## holB, DNA polymerase III subunit delta' in Bacillus subtilis [P37540]

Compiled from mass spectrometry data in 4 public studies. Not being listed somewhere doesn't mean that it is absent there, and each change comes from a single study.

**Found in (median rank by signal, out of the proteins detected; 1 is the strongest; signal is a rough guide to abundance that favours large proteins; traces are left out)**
- cultured cells  no. 920 of 1700 (3 studies, 870 to 940)
- pellicle biofilm  no. 1700 of 2500 (1 study)

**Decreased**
- 20 h vs 8 h of biofilm growth [pellicle biofilm of Bacillus subtilis NCIB 3610]: 6-fold (n=3)
- 32 h vs 8 h of biofilm growth [pellicle biofilm of Bacillus subtilis NCIB 3610]: 2.6-fold (n=3)